# wapA (tRNA nuclease WapA) in Bacillus subtilis

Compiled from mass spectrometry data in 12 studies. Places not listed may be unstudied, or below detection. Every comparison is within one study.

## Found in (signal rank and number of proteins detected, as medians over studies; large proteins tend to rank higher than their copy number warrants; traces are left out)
  spores and germinating cells [#99 of 1500 (1 study)]
  cultured cells [#140 of 1600 (8 studies, middle half 57 to 300)]
  pellicle biofilm [#250 of 2500 (1 study)]

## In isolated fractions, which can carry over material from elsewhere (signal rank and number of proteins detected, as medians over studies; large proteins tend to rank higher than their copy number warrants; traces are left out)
  cultured cells, culture medium [#4 of 120 (1 study)]

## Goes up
  subtilin-induced IsaA production (2 h) vs non-induced [cytosolic fraction of Bacillus subtilis 168 carrying pRAG3::isaA grown in LB medium]: quantified only in IsaA induced (n=3)
  3% ethanol (60 min) vs untreated, in rsbRA/rsbS stop-codon strain [Bacillus subtilis PY79 cells with stop codons in rsbRA and rsbS and deletion of other stressosome components]: 1.7× (n=3)
  transition phase vs late exponential phase, (p)ppGpp0 ymcA double mutant [Bacillus subtilis 168 cells grown in LB]: 2.7× (n=4)

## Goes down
  1 mM diamide for 1 h vs untreated control [cytosolic proteins of Bacillus subtilis 168 trp+ grown in Belitsky minimal medium]: 6.5× (n=3)
  ymcA deletion vs (p)ppGpp0 parent, late exponential phase [Bacillus subtilis 168 cells grown in LB]: 3× (n=4)
  20 h vs 8 h of biofilm growth [pellicle biofilm of Bacillus subtilis NCIB 3610]: 1.8× (n=3)
  32 h vs 8 h of biofilm growth [pellicle biofilm of Bacillus subtilis NCIB 3610]: 1.5× (n=3)